**Macaca mulatta CAPRIN1 (Caprin-1 isoform 2)**

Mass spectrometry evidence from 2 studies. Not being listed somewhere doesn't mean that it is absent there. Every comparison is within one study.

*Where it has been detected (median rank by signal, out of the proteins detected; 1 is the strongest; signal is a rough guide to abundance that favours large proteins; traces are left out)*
* pancreas; #1800 of 5300 (1 study)
* superior temporal gyrus; #2100 of 6000 (1 study)
* supramarginal gyrus; #2200 of 6200 (1 study)
* spleen; #2400 of 6400 (1 study)
* pituitary gland; #2600 of 7200 (1 study)
* frontal pole; #2600 of 6000 (1 study)
* liver; #2400 of 4900 (1 study)
* uterus; #2700 of 4800 (1 study)

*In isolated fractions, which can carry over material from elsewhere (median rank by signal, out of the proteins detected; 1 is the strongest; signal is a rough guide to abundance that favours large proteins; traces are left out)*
* prefrontal cortex, heat-stable fraction; #210 of 1200 (1 study)